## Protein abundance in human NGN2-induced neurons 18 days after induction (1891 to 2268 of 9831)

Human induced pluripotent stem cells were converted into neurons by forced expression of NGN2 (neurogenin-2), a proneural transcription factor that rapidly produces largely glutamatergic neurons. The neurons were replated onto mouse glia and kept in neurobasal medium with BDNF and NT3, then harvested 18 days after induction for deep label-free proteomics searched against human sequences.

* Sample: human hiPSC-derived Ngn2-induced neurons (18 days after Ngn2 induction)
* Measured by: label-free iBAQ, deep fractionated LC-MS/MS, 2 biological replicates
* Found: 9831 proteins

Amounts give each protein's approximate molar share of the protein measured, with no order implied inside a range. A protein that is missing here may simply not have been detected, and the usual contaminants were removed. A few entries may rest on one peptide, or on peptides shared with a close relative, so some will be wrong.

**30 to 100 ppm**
* AARSD1
* AASS
* ABCD3
* ABHD16A
* ABI1
* ABR
* ACBD3
* ACO1
* ACOX1
* ACTN2
* ADAM10
* ADAP1
* ADISSP
* ADSL
* ADSS2
* AFAP1
* AHNAK
* AIP
* ALDH1A1
* ALDH1B1
* ANP32E
* AP1S2
* AP3S1
* APBA1
* APPL1
* APRT
* ARF6
* ARFGAP2
* ARID1B
* ARPP19
* ARRB1
* ATP2B2
* ATP2B4
* ATP6AP2
* ATP8A2
* ATRX
* BAX
* BDH2
* BPHL
* BTBD17
* C3
* CACNA2D2
* CBS
* CCDC22
* CD63
* CDK11B
* CDK6
* CDKN2AIP
* CEP170B
* CHERP
* CHMP1A
* CHMP2A
* CHTOP
* CIRBP
* CLPB
* CLPX
* CMIP
* CNPY3
* CNRIP1
* CNTNAP1
* COLGALT1
* COPS5
* COPS7B
* COPS8
* COX6B1
* CPSF3
* CRKL
* CROCC
* CSNK1D
* CSRP1
* CTBP2
* CYB5B
* CYFIP1
* DCAF7
* DCLK2
* DDX18
* DDX20
* DDX24
* DHCR24
* DHCR7
* DHX29
* DHX36
* DIAPH1
* DIDO1
* DIS3
* DIS3L2
* DNMT3A
* DPP6
* DTD1
* DUT
* EBF3
* EDC3
* EEF1E1
* EEFSEC
* EFHD2
* EIF1AY
* EIF2B3
* EIF2B5
* EIF3G
* EIF3K
* ELP1
* ENDOD1
* EPB41L2
* EPM2AIP1
* EPPK1
* ERH
* EVI5L
* EVL
* EXOSC10
* FADS2
* FAF1
* FAM120A
* FAM169A
* FAM3C
* FKBP10
* FKBP5
* FKBP8
* FNTA
* FRMD4A
* FTL
* FXYD7
* GABRA3
* GAK
* GATAD2A
* GBA1
* GGCT
* GHITM
* GLRX
* GNA11
* GNL3
* GPRIN3
* GPX4
* GRK5
* GSDME
* GTF2F2
* GUK1
* H1-0
* HBS1L
* HDAC2
* HDAC6
* HDGFL2
* HEATR1
* HEBP2
* HEXB
* HINT2
* HINT3
* HMGA2
* HSDL2
* IDI1
* ILK
* ISLR2
* ITFG1
* ITGA6
* ITGA7
* ITGAV
* KATNB1
* KDM3B
* KGD4
* KIAA0513
* KIF3B
* KRT18
* LGALS3
* LGALS3BP
* LIN28B
* LRFN1
* LRSAM1
* LSM14B
* MAB21L2
* MAGED2
* MAGED4
* MAGI1
* MAP2K4
* MAP2K6
* MAPK8
* MARK1
* MAT2B
* MBLAC2
* MCCC2
* METAP2
* MFGE8
* MICAL3
* MICALL1
* MLEC
* MOXD1
* MPST
* MRPL1
* MRPL11
* MRPL15
* MRPL22
* MRPL37
* MRPS22
* MRPS31
* MTAP
* MTMR9
* MTPN
* MVP
* MYL6B
* NAA10
* NAA50
* NDUFA6
* NDUFA7
* NDUFB10
* NDUFB11
* NDUFC2
* NDUFS6
* NDUFS7
* NECAB2
* NEFH
* NEGR1
* NEMF
* NIT2
* NME3
* NUDT16L1
* NUP107
* NUP153
* NUP160
* NUP188
* NXF1
* PAFAH1B2
* PAK3
* PANK4
* PBDC1
* PBXIP1
* PCCB
* PCDHB2
* PCNP
* PDLIM5
* PDPK1
* PDS5A
* PELP1
* PGRMC2
* PHIP
* PHLDB1
* PICALM
* PIK3R1
* PIP4K2C
* PLCB1
* POLDIP3
* POTEF
* PPCS
* PPIH
* PPOX
* PPP1R18
* PPP1R21
* PPP6R2
* PPP6R3
* PRAF2
* PREPL
* PRKAG1
* PRKCA
* PRPF31
* PSD2
* PSMB3
* PSMD9
* PTCD3
* PTMA
* PTP4A1
* PTPA
* PTPN9
* PTRHD1
* PXDN
* PYCR1
* PYM1
* RAB21
* RAB4A
* RAB5B
* RAB9A
* RAF1
* RALGAPA1
* RASA1
* RBM15
* RBM17
* RBM26
* RELA
* RELCH
* RFC4
* RIC8A
* RIMS1
* RNF40
* RNPEP
* RPA2
* RPS29
* RRP12
* RSL1D1
* RTCA
* S100A13
* SARS2
* SCAPER
* SCG3
* SCYL1
* SDHB
* SEC11A
* SEC13
* SEC23IP
* SEC24A
* SEC24B
* SEC62
* SECISBP2
* SKIC8
* SLC16A1
* SLC1A4
* SLC25A46
* SLC2A3
* SLC44A2
* SMARCC1
* SMC4
* SMG1
* SNRPA
* SNRPGP15
* SNW1
* SPARC
* SPCS2
* SPCS3
* SPTLC1
* SRGAP1
* SRPRA
* SRPRB
* SRSF10
* SSR1
* STAT1
* STRN
* STRN4
* STT3B
* STUB1
* SUB1
* SUMO1
* SUPT6H
* SVIL
* SYN3
* SYT11
* TBC1D15
* TBC1D9B
* TBCE
* TCAF1
* TCEA1
* TERF2IP
* THOC2
* THYN1
* TIMM50
* TMEM205
* TMEM97
* TOMM22
* TPD52
* TPM2
* TPPP3
* TRIM24
* TTC5
* TUSC3
* TWF1
* TXLNA
* TXNDC17
* TXNDC9
* UBE2L3
* UBE2Z
* UBQLN1
* UBXN1
* UFM1
* UQCRB
* USP11
* USP15
* USP39
* VANGL2
* VCPIP1
* VPS16
* VPS18
* VPS33B
* VPS36
* VPS4B
* WASF1
* WASHC4
* WASHC5
* WASL
* WBP11
* WDFY3
* WDR48
* WRNIP1
* YME1L1
* ZC3H14